**FOCAD – Focadhesin in Sus scrofa [A0A287ACN7]**

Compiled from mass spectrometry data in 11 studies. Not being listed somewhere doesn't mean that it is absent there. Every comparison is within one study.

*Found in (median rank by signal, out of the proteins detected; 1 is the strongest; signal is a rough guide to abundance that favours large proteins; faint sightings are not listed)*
  duodenum | no. 730 of 3500 (1 study)
  pituitary gland | no. 1300 of 6400 (1 study)
  oocytes | no. 680 of 1700 (1 study)
  pancreas | no. 1900 of 6500 (2 studies)
  stomach pylorus | no. 1500 of 3000 (1 study)
  pancreatic ductal organoids | no. 2800 of 8300 (1 study)
  skeletal muscle | no. 2000 of 3000 (1 study)
  anterior pituitary cells | no. 3000 of 6400 (1 study)
  liver | no. 2900 of 5600 (1 study)
  longissimus dorsi muscle | no. 3400 of 5100 (1 study)
  caudate nucleus | no. 3400 of 5100 (1 study)

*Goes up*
  longissimus dorsi muscle of large-body Lijiang pigs; 6 months vs 0 months old, large-body Lijiang pigs: 1.8× (n=3)
  longissimus dorsi muscle of small-body Lijiang pigs; 6 months vs 0 months old, small-body Lijiang pigs: 2.1× (n=3)